**Macaca mulatta DLG1 Disks large homolog 1**

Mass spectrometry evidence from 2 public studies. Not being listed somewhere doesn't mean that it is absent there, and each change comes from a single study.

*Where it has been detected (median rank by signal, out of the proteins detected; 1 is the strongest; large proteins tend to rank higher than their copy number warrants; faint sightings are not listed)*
- hippocampus — rank 1300 of 5800 (1 study)
- kidney — rank 1500 of 5900 (1 study)
- pituitary gland — rank 2100 of 7200 (1 study)
- primary visual cortex — rank 850 of 1200 (1 study)
- liver — rank 1900 of 4900 (1 study)
- adrenal gland — rank 2300 of 7100 (1 study)
- uterus — rank 1900 of 4800 (1 study)
- duodenum — rank 2200 of 5900 (1 study)
- stomach — rank 2400 of 6600 (1 study)
- cecum — rank 2400 of 6500 (1 study)
- ileocecum — rank 2200 of 5300 (1 study)
- thyroid gland — rank 2200 of 5000 (1 study)
- fallopian tube — rank 2700 of 6400 (1 study)
- supramarginal gyrus — rank 2700 of 6200 (1 study)
- facial skin — rank 2100 of 3400 (1 study)
- skin of back — rank 2800 of 5300 (1 study)
- thymus — rank 3300 of 6800 (1 study)
- aortic arch — rank 3300 of 4800 (1 study)